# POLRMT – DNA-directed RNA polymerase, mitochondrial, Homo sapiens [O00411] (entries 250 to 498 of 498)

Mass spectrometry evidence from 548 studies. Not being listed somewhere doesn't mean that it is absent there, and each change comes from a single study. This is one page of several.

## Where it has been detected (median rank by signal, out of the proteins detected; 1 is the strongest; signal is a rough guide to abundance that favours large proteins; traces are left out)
1BR3-hTERT cells [#4200 of 7400 (1 study)]
Ishikawa cells [#4000 of 6800 (1 study)]
HCT-15 cells [#3600 of 5400 (1 study)]
LGG275 astrocytoma cells [#3600 of 5300 (1 study)]
LM2 cells [#4200 of 7400 (1 study)]
Hs 578T cells [#3700 of 5800 (1 study)]
cancer-associated fibroblasts [#3900 of 6400 (1 study)]
SET-2 cells [#3800 of 5900 (1 study)]
iPSC-derived cardiomyocytes [#4600 of 8600 (2 studies, 4100 to 5100)]
A549 cells (Homo sapiens with Severe acute respiratory syndrome coronavirus 2) [#3700 of 5500 (2 studies, 2400 to 4900)]
EA.hy926 cells [#4400 of 7900 (2 studies, 4300 to 4500)]
patient-derived tumoroids [#4100 of 6600 (1 study)]
lung [#4700 of 8800 (1 study)]
hepatic stellate cells [#4200 of 6400 (1 study)]
umbilical vein endothelial cells [#4200 of 6500 (1 study)]
HUVEC [#4600 of 7700 (2 studies, 3500 to 5700)]
iPSC-derived neurons [#4700 of 8100 (3 studies, 4100 to 5500)]
iPSC-derived endothelial cells [#4400 of 6700 (1 study)]
HMy2.C1R cells [#4700 of 7700 (1 study)]
GAMG cells [#4400 of 7000 (2 studies, 4200 to 4700)]
H441 cells [#4600 of 7600 (1 study)]
foreskin fibroblasts [#4500 of 7200 (1 study)]
bone marrow plasma cells [#4100 of 5900 (1 study)]
induced hepatocytes [#4100 of 5900 (1 study)]
iPSC-derived neural cells [#4900 of 8300 (1 study)]
THP-1 macrophages [#4300 of 6300 (2 studies, 3600 to 4900)]
T24 cells [#4800 of 7700 (2 studies, 3900 to 5700)]
LS1034 cells [#4800 of 7900 (1 study)]
WM239A cells [#4600 of 7100 (1 study)]
colon organoids [#4700 of 7500 (1 study)]
cholangiocytes [#4700 of 7500 (1 study)]
lentoid bodies [#5100 of 8700 (1 study)]
CD8+ CAR-T cells [#4400 of 6400 (1 study)]
liver metastasis [#4700 of 7000 (1 study)]
TIG-3 cells [#4600 of 6700 (1 study)]
NCI-H1568 cells [#4700 of 7200 (1 study)]
osteoblasts [#4800 of 7100 (1 study)]
Flp-In 293 cells [#5100 of 7700 (1 study)]
melanoma [#5000 of 7300 (1 study)]
kidney endothelial cells [#5800 of 8500 (1 study)]
ovarian tumor [#6000 of 8900 (1 study)]
lung endothelial cells [#5900 of 8500 (1 study)]

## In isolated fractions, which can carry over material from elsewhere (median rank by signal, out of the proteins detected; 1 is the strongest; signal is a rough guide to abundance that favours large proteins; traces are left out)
SH-SY5Y cells, mitochondria [#160 of 3000 (1 study)]
K562 cells, mitochondria [#210 of 3100 (1 study)]
U2OS cells, mitochondria [#240 of 2100 (1 study)]
PC-3 cells, membranes [#520 of 4600 (1 study)]
H1299 cells, nuclear inclusions [#490 of 3300 (1 study)]
HEK293 cells, mitochondria [#510 of 2900 (7 studies, 220 to 1700)]
HepG2 cells, mitochondria [#410 of 1700 (1 study)]
HCT116 cells, mitochondria [#430 of 1900 (2 studies, 190 to 680)]
HAP1 cells, nucleus [#550 of 2400 (1 study)]
HEK293T cells, mitochondria [#630 of 2800 (1 study)]
HCT116 cells, nucleus [#780 of 4100 (2 studies, 560 to 1000)]
HEK293 cells, polysome fractions 9-10 [#720 of 2900 (1 study)]
HAP1 cells, mitochondria [#800 of 2700 (1 study)]
RPMI 8226 cells, cell surface [#970 of 3400 (1 study)]
glioblastoma cells, mitochondria-associated membranes [#1500 of 7500 (1 study)]

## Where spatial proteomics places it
mitochondrion [U2OS cells, Flp-In 293 cells, liver, HEK293 cells, SGBS adipocytes, THP-1 cells, iNeurons, A549 cells]

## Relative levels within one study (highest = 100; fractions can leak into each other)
SK-BR-3 cells 100, HCC1937 cells 83, LCC2 cells 77, HCC1954 cells 63, down to HCC70 cells 45
CAL-51 cells 100, T47D cells 73, HCC1143 cells 73, MDA-MB-157 cells 70, down to MCF7 cells 55
HCC2157 cells 100, HCC1599 cells 67, MDA-MB-231 cells 54, MDA-MB-468 cells 47, down to SUM185PE cells 39
induced pluripotent stem cells 100, embryoid bodies 63, foreskin fibroblasts 32
RS4;11 cells cell surface 100, SEM cells cell surface 86, KOPN-8 cells cell surface 54, BV-173 cells cell surface 51, down to REH cells cell surface 19
HL-60 cells 100, Kasumi-1 cells 68, PLB-985 cells 64, RS4;11 cells 62, down to UT-7 cells 4
SK-MEL-1 cells 100, G-361 cells 84, SH-4 cells 79, SK-MEL-3 cells 53, down to RPMI-7951 cells 24
697 cells 100, ALL-PO cells 97, NALM-6 cells 83, NALL-1 cells 78, down to COG-LL-402h cells 25
KYSE-270 cells 100, SU.86.86 cells 87, TT cells 59, COR-L24 cells 47
induced pluripotent stem cells 100, HUVEC 44, iPSC-derived endothelial cells 32
HEK293T cells 100, Jurkat cells 63, CAL-33 cells 52, SK-N-AS cells 44
HCT116 cells 100, HEK293T cells 49, U2OS cells 43, RPE1 cells 28
Hep3B cells 100, HepG2 cells 89, HuH-1 cells 70, PLC/PRF/5 cells 57, down to SNU-387 cells 10
K562 cells 100, Jurkat cells 80, NCI-H2030 cells 75, SK-MEL-2 cells 70, down to MCF7 cells 35
SW1990 cells 100, Panc 10.05 cells 80, PANC-1 cells 22, MIA PaCa-2 cells 17, down to HPAC cells 13
GIN31 cells 100, GIN28 cells 79, astrocytes 47, GIN8 cells 27
OVSAHO cells 100, IGROV1 cells 75, SK-OV-3 cells 74, NIH:OVCAR-3 cells 65, down to A2780 cells 29
fractions of MDA-MB-231 cells: motile vesicles 100, blebbisomes 54, large extracellular vesicles 24, small extracellular vesicles 3

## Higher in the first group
22Rv1 prostate cancer cells vs benign RWPE-1 cells, both in MEM, in human 22Rv1 prostate cancer cells vs human RWPE-1 benign prostate epithelial cells: 1.9x (n=3)
LPS (24 h) vs untreated, in differentiated polarized monolayers of human ARPE-19 cells: 1.5x (n=3)
EBV infection (2 days) vs uninfected, in primary B cells isolated from human peripheral blood and cultured: 3.1x (n=3)
EBV infection (4 days) vs uninfected, in primary B cells isolated from human peripheral blood and cultured: 3.2x (n=3)
EBV infection (7 days) vs uninfected, in primary B cells isolated from human peripheral blood and cultured: 2.1x (n=3)
EBV infection (14 days) vs uninfected, in primary B cells isolated from human peripheral blood and cultured: 2.1x (n=3)
EBV infection (28 days) vs uninfected, in primary B cells isolated from human peripheral blood and cultured: 2x (n=3)
IMT1 (48 h) vs untreated, in cultured human cancer cells: 1.5x (n=5)
IMT1 (96 h) vs untreated, in cultured human cancer cells: 2.2x (n=5)
20 µM berberine vs DMSO control, in human DLD-1 colon cancer cells: 2.2x (n=3, technical repeats)
HCMV infection (72 h) vs mock, in ZAP knockout cells, in human HFF-1 foreskin fibroblasts: quantified only in KO HCMV 72h (n=4)
day 5 vs day 3 of doxycycline-induced NGN3 differentiation, in human NGN3-inducible iPSC-derived neurons (NGN3m line) differentiated in culture: 1.6x (n=3)
imatinib-resistant ImR vs parental K562, both drug-free, in human K562 chronic myeloid leukemia cells and their imatinib-resistant derivative ImR: 1.4x (n=4)
hepatocellular carcinoma tumor vs adjacent non-tumor tissue, in liver tissue from patients with hepatocellular carcinoma: 3.5x (n=124)
hepatocellular carcinoma tumor vs adjacent non-tumorous liver, in immune cell-depleted cell pellets (tumor, hepatocyte and stromal cells) from liver tissue of patients with hepatocellular carcinoma: 3.1x (n=29)
transformed M1B26 cells vs MCF10A cells, in FACS-sorted green-labelled human M1B26 cells (transformed MCF10A derivative) vs FACS-sorted red-labelled human MCF10A breast epithelial cells: 1.6x (n=5)
PRLX-93936 (500 nM, 10 h) vs DMSO, in human PANC-1 pancreatic cancer cells: 1.6x (n=3)
48 h after enzymatic dissociation vs undissociated monolayer, in human induced pluripotent stem cell-derived retinal pigment epithelium monolayers: 1.3x (n=3)
10 µM TBBPA vs DMSO (4 days), in in vitro differentiated human SGBS adipocytes: 1.6x (n=4)
rosiglitazone vs DMSO (8 days), in in vitro differentiated human SGBS adipocytes: 1.7x (n=3)
10 µM TCBPA vs DMSO (8 days), in in vitro differentiated human SGBS adipocytes: 1.9x (n=4)
retinoic acid in 3% FBS for 6 days vs undifferentiated, in human SH-SY5Y neuroblastoma cells: 1.6x (n=3)
SW620 vs SW480 cells, in human SW620 colorectal adenocarcinoma cells vs human SW480 colorectal adenocarcinoma cells: 1.7x (n=3)
CPSF6 knockdown vs non-silencing control, both at 37 °C, in human U-2 OS osteosarcoma cells: 1.8x (n=4)
CPSF6 knockdown vs non-silencing control, both at 32 °C, in human U-2 OS osteosarcoma cells: 1.7x (n=4)
CPSF6 knockdown vs non-silencing control, both at 39 °C, in human U-2 OS osteosarcoma cells: 2.1x (n=4)
TBXT-inhibiting DARPin D4 vs control DARPin E3_5, both with non-targeting sgRNA, in human UM-Chor1 chordoma cells expressing Cas9: 1.8x (n=3)
TBXT-inhibiting DARPin D4 vs control DARPin E3_5, both with IGFBP3 knockout, in human UM-Chor1 chordoma cells expressing Cas9: 1.6x (n=3)
etoposide-resistant WERI-ETOR vs parental WERI-RB1, in human WERI-RB1 retinoblastoma cells: 1.8x (n=5)

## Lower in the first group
6 Gy irradiation (48 h) vs untreated, in PBRM1 knockout cells, in human 1BR3-hTERT immortalized fibroblasts: 1.5x (n=2)
PeS-9 (4 µM, 48 h) vs DMSO vehicle, in human 22Rv1 prostate cancer cells: 2x (n=3)
vemurafenib (24 h) vs untreated, in human A375 melanoma cells: quantified only in untreated (n=3)
PR8 wild-type influenza A virus infection vs mock, in human A549 cells: 1.6x (n=6)
day 25 vs day 0 of differentiation, in human cerebral organoids derived from stem cells: 2.2x (n=4)
day 43 vs day 0 of differentiation, in human cerebral organoids derived from stem cells: 1.7x (n=4)
day 70 vs day 0 of differentiation, in human cerebral organoids derived from stem cells: 1.8x (n=4)
day 120 vs day 0 of differentiation, in human cerebral organoids derived from stem cells: 1.8x (n=4)
cortical organoids (BrainPhys medium) vs undifferentiated iPSCs, in 10-week cortical organoids differentiated from human induced pluripotent stem cells vs human induced pluripotent stem cells (UCLiOO017-A-1 line): 1.9x (n=3)
covalent PIN1 inhibitor CL41 vs DMSO, in cultured human cells: 1.4x (n=2)
covalent PIN1 inhibitor CL71 vs DMSO, in cultured human cells: 1.3x (n=2)
FBL knockdown vs scrambled control, 96 h, in cultured human cells: 1.4x (n=3)
Alzheimer's disease vs healthy control, in detergent-insoluble fraction of dorsolateral prefrontal cortex from human post-mortem brain: 2x (n=12)
GC7 vs untreated, in human DU145 prostate cancer cells: 4.8x (n=3)
embryoid bodies vs iPSCs, in embryoid bodies differentiated from human hi12 iPSCs vs human hi12 induced pluripotent stem cells: 1.6x (n=3)
embryoid body differentiation vs undifferentiated stem cells, in embryoid bodies differentiated from human H9 embryonic stem cells vs human H9 embryonic stem cells: 1.3x (n=3)
embryoid body differentiation vs undifferentiated stem cells, in embryoid bodies differentiated from human HS980 embryonic stem cells vs human HS980 embryonic stem cells: 1.7x (n=3)
doxycycline-induced EWSR1-FLI1 knockdown vs untreated, in human EW-7 Ewing sarcoma cells with doxycycline-inducible EWSR1-FLI1 shRNA: 1.9x (n=3)
YRDC knockdown vs control knockdown, both in high threonine medium, in human GSC456 glioblastoma stem cells: 1.5x (n=4)
gefitinib-resistant HCC827/GR vs parental HCC827, in human HCC827 lung adenocarcinoma cells: 1.6x (n=3)
20 µM berberine vs DMSO control, in human HCT116 colon cancer cells: 4.2x (n=3, technical repeats)
40 µM berberine vs DMSO control, in human HCT116 colon cancer cells: 3.3x (n=3, technical repeats)
CSC-enriched spheroids in serum-free 3D culture vs adherent parental cells in serum-containing medium, in human HCT116 colorectal cancer cells: 2.3x (n=3)
heat shock followed by recovery vs control, in crude chromatin fraction of human HEK293 cells: 1.7x (n=3)
E326K GCase overexpression vs empty vector, in human Flp-In T-REx HEK293 cells inducibly expressing V5-FLAG-tagged GCase or empty vector: 1.3x (n=2)
Tim8b knockout vs wild type, both untreated, in human HEK293 cells: 1.5x (n=3)
ATP5MG-tFT vs ILE-Deg-tFT expression, in human HEK293 Flp-In T-REx cells: 1.6x (n=4)
Orf9b expression vs mock, in TOM70 knockdown cells, in human HEK293 cells grown on glucose medium: quantified only in TOM70 KD mock (n=4)
ATP5F1B knockout vs wild type, in human HEK293 cells: 1.7x (n=3)
doxycycline-induced wild-type AFG3L2 vs uninduced (DMSO), in human HEK cells with inducible His-tagged AFG3L2: 1.5x (n=5)
chronic heat stress 39 °C for 1 day vs 37 °C, Hsp90α knockout, in human HEK293T cells: 2.1x (n=3)
chronic heat stress 39 °C for 4 days vs 37 °C, Hsp90α knockout, in human HEK293T cells: 2.1x (n=3)
chronic heat stress 39 °C for 1 day vs 37 °C, Hsp90β knockout, in human HEK293T cells: 1.6x (n=3)
chronic heat stress 39 °C for 4 days vs 37 °C, Hsp90β knockout, in human HEK293T cells: 1.8x (n=3)
MVA infection (12 h) vs mock-infected, in human HFFF-TERT telomerase-immortalised foreskin fibroblasts: 1.7x (n=2)
MVA infection with cytosine arabinoside (18 h) vs mock-infected, in human HFFF-TERT telomerase-immortalised foreskin fibroblasts: 2.1x (n=2)
PSTK knockout vs wild type, in human HT-1080 cells: 2x (n=5)
PSTK knockout vs wild type, both treated with BSO, in human HT-1080 cells: 3.6x (n=5)
50 µM mitragynine (24 h) vs DMSO vehicle, in human HT-29 colorectal adenocarcinoma cells: 1.5x (n=5)
Zika virus infection vs mock, in empty-vector control cells, in human Huh7.5 hepatoma cells transduced with lentivirus: 3.1x (n=4)
dengue virus 2 infection vs mock, in empty-vector control cells, in human Huh7.5 hepatoma cells transduced with lentivirus: 3.4x (n=5)
serum starvation (0.01% FBS, 1 day) vs complete medium, in proliferative early-passage human IMR90 lung fibroblasts: 2x (n=3)
induced hepatocytes vs iPSCs, both control, in induced hepatocytes differentiated from human iPSCs in culture vs human induced pluripotent stem cells: 3x (n=5)
day 1 vs day 0 of neuronal differentiation, in H9 human embryonic stem cells differentiating into induced neurons by NGN2 induction: 1.5x (n=2)
day 2 vs day 0 of neuronal differentiation, in H9 human embryonic stem cells differentiating into induced neurons by NGN2 induction: 2.2x (n=2)
day 4 vs day 0 of neuronal differentiation, in H9 human embryonic stem cells differentiating into induced neurons by NGN2 induction: 3.5x (n=2)
day 6 vs day 0 of neuronal differentiation, in H9 human embryonic stem cells differentiating into induced neurons by NGN2 induction: 4.6x (n=2); this study has 3 more such comparisons
day 7 of neuronal induction vs undifferentiated iPSCs, in human iPSC-derived cells carrying doxycycline-inducible NGN2, cultured feeder-free: 3x (n=3)
day 14 of neuronal induction vs undifferentiated iPSCs, in human iPSC-derived cells carrying doxycycline-inducible NGN2, cultured feeder-free: 2.6x (n=3)
iPSC-derived endothelial cells (day 21) vs undifferentiated iPSCs, in human iPSC-derived endothelial cells vs human induced pluripotent stem cells: 3.1x (n=3)
day 17 of differentiation vs day 0, in human induced pluripotent stem cells differentiated into keratinocytes in culture: 2.3x (n=5)
day 3 of neuronal differentiation vs undifferentiated iPSCs, in human KOLF2.1J iPSCs differentiated into neurons in culture: 1.8x (n=5)
day 7 of neuronal differentiation vs undifferentiated iPSCs, in human KOLF2.1J iPSCs differentiated into neurons in culture: 2.3x (n=5)
day 10 of neuronal differentiation vs undifferentiated iPSCs, in human KOLF2.1J iPSCs differentiated into neurons in culture: 2x (n=5)
day 14 of neuronal differentiation vs undifferentiated iPSCs, in human KOLF2.1J iPSCs differentiated into neurons in culture: 2.3x (n=5); this study has 2 more such comparisons
day 3 vs day 0 of doxycycline-induced NGN3 differentiation, in human NGN3-inducible iPSC-derived neurons (NGN3m line) differentiated in culture: 1.9x (n=3)
chronic BRAF-inhibitor resistant vs parental, both DMSO-treated, in human K029A melanoma cells: 1.8x (n=3)
MYLIP knockdown vs non-targeting control, in lysosomes isolated by Lyso-IP from human K562 CRISPRi cells (total lysosomal extract): 1.4x (n=3)
ATP6V1E1 knockdown vs non-targeting control, in lysosomes isolated by Lyso-IP from human K562 CRISPRi cells (total lysosomal extract): 1.4x (n=3)
differentiation day 1 (24 h) vs proliferating myoblasts (day -1), in immortalized human KM155C25 skeletal muscle satellite cells: 1.4x (n=3)
day 15 of differentiation vs day 0, wild type, in human LUHMES cells differentiated towards neurons in culture: 2.8x (n=3)
TGF-β1 (10 days) vs untreated, in human MCF10A cells: 1.4x (n=2)
STARD7 shRNA knockdown vs control shRNA, in human MCF7 breast cancer cells: 1.9x (n=3)
long-term estrogen-deprived (LTED) vs parental, both serum-starved and unstimulated, in human MCF7 breast cancer cells: 1.7x (n=3)
long-term estrogen-deprived (LTED) cells in their own estrogen-free medium vs parental cells in normal medium, in human MCF7 breast cancer cells: 1.8x (n=3)
long-term estrogen deprivation vs parental regular medium, in human MCF7 breast cancer cells: 1.7x (n=3)
palbociclib (7 days) vs DMSO, in serum-containing medium, in human MDA-MB-231 breast cancer cells: 1.7x (n=2)
palbociclib (7 days) vs DMSO, serum-free medium for the last 24 h, in human MDA-MB-231 breast cancer cells: 1.5x (n=3)
TR-57 (150 nM, 48 h) vs DMSO vehicle, in human MDA-MB-231 triple-negative breast cancer cells: 4.8x (n=11)
BCL2 inhibitor (72 h) vs DMSO, in human high-grade serous ovarian cancer cells: 2.4x (n=3)
RMC-7977 (168 h) vs DMSO, in human PANC-1 pancreatic cancer cells: 1.6x (n=3)
5 uM brequinar (7 days) vs DMSO, in human PaTu-8902 pancreatic cancer cells: 1.7x (n=3)
diclofenac (6 h) vs untreated, in primary human hepatocytes in culture: 2.2x (n=3)
STAU1 knockdown vs control, in human RD embryonal rhabdomyosarcoma cells: 2.7x (n=3)
day 3 vs day 0 of neuronal induction, 2D culture, in human ReNcell neural stem cells differentiated into neurons: 2.5x (n=2)
day 8 vs day 0 of neuronal induction, 2D culture, in human ReNcell neural stem cells differentiated into neurons: 1.9x (n=2)
day 18 vs day 0 of neuronal induction, 2D culture, in human ReNcell neural stem cells differentiated into neurons: 1.5x (n=2)
day 3 vs day 0 of neuronal induction, 3D culture, in human ReNcell neural stem cells differentiated into neurons: 1.8x (n=2); this study has 2 more such comparisons
miR-143 mimic vs scrambled control miRNA, in primary human retinal endothelial cells: 3.1x (n=4)
retinoic acid (7 days) vs vehicle, in human SH-SY5Y neuroblastoma cells: 3.2x (n=3)
differentiated vs undifferentiated, wild type, in human SH-SY5Y neuroblastoma cells: 2.1x (n=3)
8 days vs 0 min of differentiation, in human pluripotent stem cells differentiating into cerebral organoids: 1.4x (n=4)
oxaliplatin vs untreated, both with OGT knockdown, in human SW620 colorectal cancer cells: 8.4x (n=3)
40 nM bis-HTE-dd-cGAMP for 18 h vs untreated, in human THP-1 monocytic cells: 1.7x (n=4)
MVA infection (12 h) vs mock-infected (12 h), in PMA-differentiated human THP-1 macrophages: 1.4x (n=2)
MVA infection with cytosine arabinoside (12 h) vs mock-infected (12 h), in PMA-differentiated human THP-1 macrophages: 1.5x (n=2)
2% DMSO vs N2B27 medium without DMSO, in human naive pluripotent stem cells differentiated in 2D culture toward trophectoderm: 2x
prostratin vs untreated, in human U1 promonocytic cells latently infected with HIV-1: 1.4x (n=3)
aging vs control, in human WI-38 fibroblast cells: 1.8x

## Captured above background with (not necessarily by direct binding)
anti-PP4C vs IgG, control shRNA, in immunoprecipitates from human 59M ovarian cancer cells: quantified only in ctrl PP4C IP (n=3)
FLAG-DICER pull-down vs empty vector pull-down, both with control siRNA, in anti-FLAG pull-downs from human cultured cells: quantified only in DICER siCTRL (n=3)
ADAR1 p110 wild-type bait vs GFP control bait, no interferon, in tagged-bait pull-downs from human Flp-In T-REx 293 cells: quantified only in p110 WT untreated (n=3)
ADAR1 p150 wild-type bait vs GFP control bait, no interferon, in tagged-bait pull-downs from human Flp-In T-REx 293 cells: quantified only in p150 WT untreated (n=2)
ADAR1 p150 EAA mutant bait vs GFP control bait, no interferon, in tagged-bait pull-downs from human Flp-In T-REx 293 cells: quantified only in p150 EAA untreated (n=3)
ADAR1 p110 wild-type bait vs GFP control bait, interferon treated, in tagged-bait pull-downs from human Flp-In T-REx 293 cells: quantified only in p110 WT IFN (n=3); this study has 2 more such comparisons
TOM20-miniTurbo BioID vs CPT1A-miniTurbo BioID control, in streptavidin pull-downs of biotinylated proteins from human HCT116 cells expressing endogenous miniTurbo fusions: 22x (n=2)
RPS3A-GFP pull-down vs untagged control, in anti-GFP pull-downs from human HCT116 cells: 3.4x (n=3)
One-STrEP-LGP2 pull-down vs One-STrEP-Cherry pull-down, in Strep-tag pull-downs from human HEK293 cells: quantified only in LGP2 bait (n=3)
UV crosslinked vs non-crosslinked, in poly(A) RNA-bound proteins from mitochondria isolated from 4-thiouridine-labelled human HEK293e cells: 3.7x (n=6)
N-terminally tagged UBASH3B pull-down vs GFP control pull-down, in Strep-HA-tag pull-downs from doxycycline-induced human HEK293 Flp-In T-REx cells: 2.6x (n=3)
YAP1 pull-down vs GFP alone pull-down, in Strep-Tactin pull-downs of SH-tagged bait proteins from tetracycline-induced human T-REx HEK293 Flp-In cells: 3.3x (n=3)
KAT6A wild-type pull-down vs GFP alone, in anti-FLAG pull-downs from human HEK293 cells stably expressing FLAG-HA-tagged proteins: quantified only in KAT6A wild-type (n=2)
GTPBP8-BirA* vs mitochondrial targeting sequence-BirA* control, in streptavidin pull-downs of biotinylated proteins from mitochondria of human HEK293 Flp-In T-REx cells expressing BirA* fusions: 3.7x (n=3)
GTPBP8 S124A-BirA* vs mitochondrial targeting sequence-BirA* control, in streptavidin pull-downs of biotinylated proteins from mitochondria of human HEK293 Flp-In T-REx cells expressing BirA* fusions: 2.8x (n=3)
MTS-APEX2 labelling pull-down vs negative control, in streptavidin pull-downs of biotin-labelled proteins from human HEK293 cells expressing mitochondrial matrix-targeted APEX2: 57x (n=3)
eGFP-FAN1 pull-down vs parental cells without GFP-FAN1, in GFP-Trap pull-downs from nuclear-enriched extracts of human HEK293 Flp-In T-REx cells: quantified only in eGFP-FAN1 bait (n=4)
Strep-Nsp8 (with Nsp7) pull-down vs mock-transfected control pull-down, in Strep pull-downs from human HEK293T cells: quantified only in Strep-Nsp8 with Nsp7 (n=3)
lysosomal APEX2 (LAMP1) vs cytosolic APEX2 (NES), in streptavidin pull-downs of APEX2-biotinylated proteins from human HEK293T cells: 3.1x (n=3)
Af1521 beads vs empty beads, with wild-type PARP14 expressed, in Af1521 macrodomain pull-downs from human HEK293T cells expressing YFP-PARP14 vs empty control-bead pull-downs from human HEK293T cells expressing YFP-PARP14: quantified only in WT Af1521 (n=5, technical repeats)
CEP70 CC1-2 fragment pull-down vs RAF1 control pull-down, in anti-FLAG pull-downs from human HEK293T cells transfected with N-terminal Strep-Flag-tagged constructs: 15x (n=6)
FLAG-SpCas9 wild type pull-down vs FLAG empty vector, in anti-FLAG pull-downs from human HEK293T cells: 12x (n=3)
FLAG-SpCas9 EAAE mutant pull-down vs FLAG empty vector, in anti-FLAG pull-downs from human HEK293T cells: 7x (n=2)
K1 anti-dsRNA antibody pull-down vs control, after RNase T1 treatment, in anti-dsRNA antibody pull-downs from RNase T1-treated human HEK293T cell lysate: quantified only in K1 antibody (n=4)
MCP-MLLx3-HSF1 pull-down vs unfused MCP pull-down, in anti-FLAG pull-downs from human HEK293T cells expressing dCas9 and a CXCR4-targeting gRNA: quantified only in MLLx3-HSF1 (n=4)
MCP-BEL1-VP16x2 pull-down vs unfused MCP pull-down, in anti-FLAG pull-downs from human HEK293T cells expressing dCas9 and a CXCR4-targeting gRNA: quantified only in BEL1-VP16x2 (n=4)
MCP-VP16x2-BEL1 pull-down vs unfused MCP pull-down, in anti-FLAG pull-downs from human HEK293T cells expressing dCas9 and a CXCR4-targeting gRNA: quantified only in VP16x2-BEL1 (n=4)
MCP-E1A-HSF1-MLLx3 pull-down vs unfused MCP pull-down, in anti-FLAG pull-downs from human HEK293T cells expressing dCas9 and a CXCR4-targeting gRNA: quantified only in E1A-HSF1-MLLx3 (n=4)
MCP-VIRF2-ICP4-11-MLLx3 pull-down vs unfused MCP pull-down, in anti-FLAG pull-downs from human HEK293T cells expressing dCas9 and a CXCR4-targeting gRNA: quantified only in VIRF2-ICP4-MLLx3 (n=4)
Flag-YTHDC1 pull-down vs empty vector pull-down, in anti-FLAG pull-downs from human HEK293T cells: 4.3x (n=3)
HA-tagged IGF2BP2 pull-down vs empty-vector control pull-down, mock-infected, in anti-HA pull-downs from human Huh7.5 hepatoma cells: quantified only in IGF2BP2 mock (n=5)
MBD3-3xFLAG pull-down vs untagged control pull-down, in anti-FLAG pull-downs from nuclear extract of human induced pluripotent stem cells: quantified only in MBD3-FLAG (n=3)
EV RNA-tagged pull-down vs control, 3 h co-incubation, in RNA-binding protein pull-downs from human Jurkat T cells co-incubated with EVs from RBE cells: 3.8x (n=3)
AS25 monobody pull-down vs HA4 Y87A control monobody pull-down, in streptavidin pull-downs with biotinylated monobodies from human K562 cell lysate: 10x (n=3)
His6-Max pull-down vs His6-GFP control pull-down, in His6-tagged bait pull-downs on m-IMAC columns from human MCF-7 cell lysate: 4.6x (n=3, technical repeats)
GFP-PRICKLE1 pull-down vs GFP alone, in anti-GFP pull-downs from human MDA-MB-231 breast cancer cells stably expressing GFP or GFP-PRICKLE1: quantified only in GFP-PRICKLE1 (n=2)
UV crosslinked vs non-crosslinked, in RNA-binding protein eRIC pull-downs from cultured patient-derived human osteosarcoma cells: 2.7x (n=8)
HA-NPHP4 wild-type pull-down vs HA-GFP alone, in anti-HA pull-downs from human SK-N-BE2 neuroblastoma cells expressing HA-tagged proteins: 7.5x (n=4)
HA-NPHP4 S862N pull-down vs HA-GFP alone, in anti-HA pull-downs from human SK-N-BE2 neuroblastoma cells expressing HA-tagged proteins: 9.5x (n=4)

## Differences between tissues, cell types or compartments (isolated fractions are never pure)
cancer-associated fibroblasts vs cancer cell lines, in Homo sapiens: 2.4x lower (n=3)
membrane/organelle fraction vs cytosol, resting cells, in Homo sapiens CD4+ T cells: 2.7x higher (n=3)
fibroblasts vs iPSCs, in Homo sapiens: 3x lower (n=3)
foreskin fibroblasts vs HS980 embryonic stem cells, in Homo sapiens: 1.5x lower (n=3)
HCT116 vs HCT15 cells, both with BSA vehicle, in Homo sapiens: 2x higher (n=6)
microsomes vs cell lysate, in human HEK293T cells expressing cleavable epitope-tagged REEP5: 1.7x lower (n=3)
HepG2 cells vs PH5CH hepatocytes, in Homo sapiens: 3x higher (n=3)
HT-29 cells vs iPSCs, in Homo sapiens: 1.5x lower (n=3)
HUVECs vs iPSCs, in Homo sapiens: 2.1x lower (n=3)
hiPS cells vs HEK293 cells, both carrying inducible KRAB-dCas9, in Homo sapiens: 2.9x lower (n=3)
MoVes vs small EVs, in extracellular vesicles from human MDA-MB-231 breast cancer cells: 32x higher (n=3)
nucleus vs whole cell input, in human neural stem cells: 1.7x lower (n=4)
nucleus vs cytosol, in human neural stem cells: 1.7x lower (n=4)
RS4;11 B-ALL cells vs EBV B lymphoblastoid cells, in Homo sapiens cell surface: 2.2x higher (n=3)

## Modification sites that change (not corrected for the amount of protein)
K380 GlyGly(K) remnant of ubiquitin and ISG15 conjugation (O00411): ISG15 knockdown vs control, in lipid droplets isolated from oleic acid-treated, Mycobacterium tuberculosis-infected human THP-1 macrophages: quantified only in Control (n=3)